ulaB, Ascorbate-specific PTS system EIIB component in Escherichia coli

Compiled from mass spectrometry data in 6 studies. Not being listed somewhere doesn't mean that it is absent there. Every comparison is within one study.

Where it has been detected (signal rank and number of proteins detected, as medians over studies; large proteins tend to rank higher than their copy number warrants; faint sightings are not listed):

* cultured cells; #1100 of 2200 (3 studies, 1100 to 1500)
* biofilm; #1600 of 2400 (1 study)

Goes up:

* nitroxoline-resistant mutant M1 vs wild type — Escherichia coli ATCC 25922 grown to early stationary phase in Mueller-Hinton broth — 2.4x (n=4)
* 5x rnpA49 amplification vs rnpA49 parent, both at 40 C — Escherichia coli K-12 MG1655 cultures — 1.3x (n=2)

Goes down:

* 5x rnpA49 amplification vs rnpA49 parent, both at 30 C — Escherichia coli K-12 MG1655 cultures — 1.8x (n=2)